Title: Os06g0273800 Signal peptidase complex catalytic subunit SEC11, Oryza sativa

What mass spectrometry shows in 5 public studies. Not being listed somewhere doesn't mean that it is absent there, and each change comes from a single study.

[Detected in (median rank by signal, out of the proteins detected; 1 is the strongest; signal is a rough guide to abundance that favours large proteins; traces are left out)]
* seed [rank 560 of 6000 (1 study)]
* shoot [rank 2900 of 4300 (1 study)]
* leaf [rank 3900 of 7500 (3 studies, 1100 to 4000)]

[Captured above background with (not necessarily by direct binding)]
* pull-down from GPX1-overexpressing line vs wild type — pull-downs from native extracts of 2-week-old rice seedlings — 6× (n=3)

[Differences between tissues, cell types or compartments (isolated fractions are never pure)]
* seed vs leaf — Oryza sativa — 2.8× higher (n=3)